## Cecal metabolites of 129S1/SvImJ mice on high-fat diet versus chow

129S1/SvImJ mice were fed either standard chow or a 60% fat, lard-based diet from 7 to 11 weeks of age. The high-fat group also received placebo drinking water. Cecal contents were analysed with a targeted negative-mode LC-MS panel of fatty acids, bile acids and eicosanoids.

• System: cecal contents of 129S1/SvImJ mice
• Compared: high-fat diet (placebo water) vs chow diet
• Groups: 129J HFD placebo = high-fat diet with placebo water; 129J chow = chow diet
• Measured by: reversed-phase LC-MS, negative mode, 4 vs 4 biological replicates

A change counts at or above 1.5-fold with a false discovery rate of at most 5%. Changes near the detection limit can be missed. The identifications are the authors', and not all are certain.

Of 34 compounds tested, 1 was higher and 6 lower in “129J HFD placebo” than in “129J chow”.

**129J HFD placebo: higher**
{"compound": "Glycodeoxycholic acid", "factor": "4.7×", "same direction in": "4/4", "q": 0.05}

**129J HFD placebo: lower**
{"molecule": "EPA", "factor": "14×", "same direction in": "4/4", "q": 0.0007}
{"molecule": "LXA4", "factor": "5.1×", "same direction in": "3/3", "q": 0.04}
{"molecule": "alpha-Muricholic acid", "factor": "4.5×", "same direction in": "4/4", "q": 0.04}
{"molecule": "DHA", "factor": "3.9×", "same direction in": "4/4", "q": 0.02}
{"molecule": "Lithocholic acid", "factor": "3.7×", "same direction in": "4/4", "q": 0.04}
{"molecule": "Docosapentaenoic acid", "factor": "3.1×", "same direction in": "4/4", "q": 0.04}

The omega-3 fatty acids EPA, DHA and docosapentaenoic acid are lower on the high-fat diet, which probably reflects the different fat sources of the two diets. The secondary bile acid lithocholic acid and alpha-muricholic acid also fall, while glycodeoxycholic acid rises.